VIT_06s0004g02890 (Protein disulfide-isomerase) in Vitis vinifera

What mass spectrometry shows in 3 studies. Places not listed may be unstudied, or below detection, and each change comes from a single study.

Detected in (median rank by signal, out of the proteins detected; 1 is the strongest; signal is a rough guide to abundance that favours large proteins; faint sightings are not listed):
- leaf petiole — no. 640 of 3900 (1 study)
- berry mesocarp — no. 510 of 1400 (1 study)
- berry skin (Vitis vinifera with Vitis labrusca) — no. 440 of 820 (1 study)
- berry skin (Vitis vinifera with Vitis berlandieri with Vitis riparia) — no. 620 of 1000 (1 study)
- berry skin — no. 640 of 1000 (1 study)
- leaf petiole (Vitis vinifera with Grapevine red blotch virus) — no. 1300 of 4000 (1 study)
- leaf (Vitis vinifera with Grapevine red blotch virus) — no. 1400 of 3000 (1 study)
- leaf — no. 1500 of 2900 (1 study)

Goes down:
- veraison vs pre-veraison — berry mesocarp of Niagara Rosada grapevine — 2.2-fold (n=3)
- post-veraison vs pre-veraison — berry mesocarp of Niagara Rosada grapevine — 2.9-fold (n=3)